**Homo sapiens ZDHHC6 – Palmitoyltransferase ZDHHC6**

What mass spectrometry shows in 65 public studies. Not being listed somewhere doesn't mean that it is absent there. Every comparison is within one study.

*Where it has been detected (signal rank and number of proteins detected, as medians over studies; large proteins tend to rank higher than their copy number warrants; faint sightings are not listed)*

• telencephalic organoids; #2400 of 5900 (1 study)
• T-REx-293 cells; #3300 of 8900 (1 study)
• OV81.2 cells; #3200 of 7200 (1 study)
• Flp-In T-REx 293 cells; #3800 of 8300 (1 study)
• THP-1 macrophages; #3000 of 4900 (1 study)
• CD4+ T cells; #3700 of 7700 (1 study)
• ERα-CALUX cells; #3200 of 4700 (1 study)
• HL-60 cells; #3600 of 5600 (2 studies, 3500 to 3600)
• U2OS cells; #4100 of 6700 (1 study)
• LS180 cells; #5300 of 11000 (1 study)
• MV4-11 cells; #4400 of 7400 (1 study)
• N/TERT-1 keratinocytes; #4200 of 6900 (1 study)
• proximal tubular epithelial cells; #4200 of 6400 (1 study)
• HEK293 cells; #4700 of 8100 (4 studies, 4700 to 5200)
• MDA-MB-468 cells; #5500 of 11000 (1 study)
• HT-29 cells; #4300 of 6700 (2 studies, 2500 to 6200)
• BE(2)-C cells; #4600 of 7400 (1 study)
• HT-1080 cells; #4800 of 8200 (1 study)
• MDA-MB-231 cells; #4700 of 7700 (5 studies, 3200 to 6300)
• HCT116 cells; #4800 of 7900 (6 studies, 3500 to 5800)
• MCF7 cells; #4500 of 6600 (1 study)
• kidney tubular epithelial cells; #5300 of 9200 (1 study)
• PANC-1 cells; #5100 of 8400 (1 study)
• SU.86.86 cells; #5200 of 7900 (1 study)
• A549 cells; #5400 of 8500 (2 studies, 5100 to 5700)
• LM2 cells; #5100 of 7400 (1 study)
• H441 cells; #5100 of 7600 (1 study)
• SK-MEL-28 cells; #6300 of 11000 (1 study)
• 1321N1 cells; #6300 of 11000 (1 study)
• Huh7 cells; #6300 of 11000 (1 study)
• PSN1 cells; #5900 of 8900 (1 study)
• SH-SY5Y cells; #6100 of 9500 (2 studies, 5800 to 6400)
• PC-3 cells; #6000 of 9000 (1 study)
• D283 Med cells; #6400 of 9600 (1 study)
• HEK293T cells; #6500 of 9600 (3 studies, 4400 to 7000)

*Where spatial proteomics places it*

• endoplasmic reticulum; Flp-In 293 cells, HEK293 cells, U2OS cells
• endoplasmic reticulum, including peroxisome; NCI-H322 cells, U251 cells

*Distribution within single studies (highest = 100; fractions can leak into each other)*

• HCC1187 cells 100, HCC70 cells 97, HCC1954 cells 92, HCC1937 cells 80, down to LCC2 cells 47
• SUM149PT cells 100, HCC1143 cells 70, HCC1419 cells 66, MDA-MB-157 cells 60, down to T47D cells 33
• COG-LL-394h cells 100, LC4-1 cells 84, PEER cells 81, TALL-104 cells 80, down to RCH-ACV cells 48
• fractions of MDA-MB-231 cells: motile vesicles 100, blebbisomes 54, large extracellular vesicles 38, small extracellular vesicles 11

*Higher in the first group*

• Torin2 (24 h) vs DMSO [human HMC3 microglial cells]: 1.6x (n=3)
• day 2 vs day 0 of neuronal differentiation [H9 human embryonic stem cells differentiating into induced neurons by NGN2 induction]: 1.3x (n=2)
• day 4 vs day 0 of neuronal differentiation [H9 human embryonic stem cells differentiating into induced neurons by NGN2 induction]: 1.6x (n=2)
• day 6 vs day 0 of neuronal differentiation [H9 human embryonic stem cells differentiating into induced neurons by NGN2 induction]: 1.9x (n=2)
• day 8 vs day 0 of neuronal differentiation [H9 human embryonic stem cells differentiating into induced neurons by NGN2 induction]: 1.9x (n=2); this study has 2 more such comparisons
• day 14 of neuronal induction vs undifferentiated iPSCs [human iPSC-derived cells carrying doxycycline-inducible NGN2, cultured feeder-free]: quantified only in Day 14 neurons (n=3)
• day 3 of neuronal differentiation vs undifferentiated iPSCs [human KOLF2.1J iPSCs differentiated into neurons in culture]: 2.8x (n=5)
• day 7 of neuronal differentiation vs undifferentiated iPSCs [human KOLF2.1J iPSCs differentiated into neurons in culture]: 4.1x (n=5)
• day 10 of neuronal differentiation vs undifferentiated iPSCs [human KOLF2.1J iPSCs differentiated into neurons in culture]: 5x (n=5)
• day 14 of neuronal differentiation vs undifferentiated iPSCs [human KOLF2.1J iPSCs differentiated into neurons in culture]: 5.2x (n=5); this study has 2 more such comparisons
• day 4 of differentiation vs day 0 iPSCs [human Ff-I01 iPSCs differentiated into hepatocyte-like cells in 2D culture]: 2.5x (n=2)
• day 7 of differentiation vs day 0 iPSCs [human Ff-I01 iPSCs differentiated into hepatocyte-like cells in 2D culture]: 3.1x (n=3)
• day 9 of differentiation vs day 0 iPSCs [human Ff-I01 iPSCs differentiated into hepatocyte-like cells in 2D culture]: 1.9x (n=3)
• day 21 of differentiation vs day 0 iPSCs [human Ff-I01 iPSCs differentiated into hepatocyte-like cells in 2D culture]: 3.3x (n=3)
• activation for 18 h vs unstimulated [human Jurkat T cells]: 2.5x (n=3)
• compound T (48 h) vs DMSO [human LNCaP cells]: 1.6x (n=3)
• CL1-5 cell line vs CL1-0 cell line [membrane proteins from human lung adenocarcinoma cell lines]: 2.6x (n=3)
• long-term estrogen-deprived (LTED) vs parental, both serum-starved and unstimulated [human MCF7 breast cancer cells]: 2.1x (n=3)
• tamoxifen-resistant (TAMR) vs parental, both serum-starved and unstimulated [human MCF7 breast cancer cells]: 1.7x (n=3)
• long-term estrogen-deprived (LTED) cells in their own estrogen-free medium vs parental cells in normal medium [human MCF7 breast cancer cells]: 1.6x (n=3)
• sotorasib (3 days) vs DMSO [human pancreatic ductal adenocarcinoma cells]: 1.6x (n=3)
• hypoxia vs normoxia, both at pH 7.4 [human SW1222 colorectal cancer cells]: 2.2x (n=3)

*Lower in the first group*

• 25 µM mitragynine (24 h) vs DMSO vehicle [human HT-29 colorectal adenocarcinoma cells]: 1.6x (n=5)
• 50 µM mitragynine (24 h) vs DMSO vehicle [human HT-29 colorectal adenocarcinoma cells]: quantified only in vehicle control (n=5)
• HSV-1 (MOI 0.1, 5 days) vs mock infection [human iPSC-derived (KOLF2.1J) neurons differentiated for 21 days]: 2.2x (n=3)
• chronic BRAF-inhibitor resistant vs parental, both DMSO-treated [human K029A melanoma cells]: 2.5x (n=3)
• palbociclib (7 days) vs DMSO, in serum-containing medium [human MDA-MB-231 breast cancer cells]: 1.3x (n=2)
• differentiation for 10 days vs undifferentiated, wild type [human SH-SY5Y neuroblastoma cells]: 2x (n=3)
• 2% DMSO vs N2B27 medium without DMSO [human naive pluripotent stem cells differentiated in 2D culture toward trophectoderm]: 1.5x

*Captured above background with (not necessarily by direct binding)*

• with hydroxylamine vs without hydroxylamine [acyl-biotin exchange pull-downs from human HEK293T cells]: quantified only in with hydroxylamine (n=2)

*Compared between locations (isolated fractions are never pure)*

• membrane/organelle fraction vs cytosol, resting cells [Homo sapiens CD4+ T cells]: 5.4x higher (n=3)
• MoVes vs small EVs [extracellular vesicles from human MDA-MB-231 breast cancer cells]: 9.4x higher (n=3)